Tbpl2 (TATA box-binding protein-like 2) in Mus musculus

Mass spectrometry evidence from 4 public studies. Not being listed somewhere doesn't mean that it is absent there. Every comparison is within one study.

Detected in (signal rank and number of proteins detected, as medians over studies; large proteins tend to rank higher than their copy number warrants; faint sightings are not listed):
• AML12 cells; #2500 of 4100 (1 study)
• microglia; #3300 of 5200 (1 study)

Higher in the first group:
• mTOR inhibitor (5 days) vs normal E4.5 [single pre-implantation mouse embryos]: 2.1× (n=4)
• postnatal day 5 vs day 2 [oocytes isolated from mouse ovaries]: 2.2× (n=6)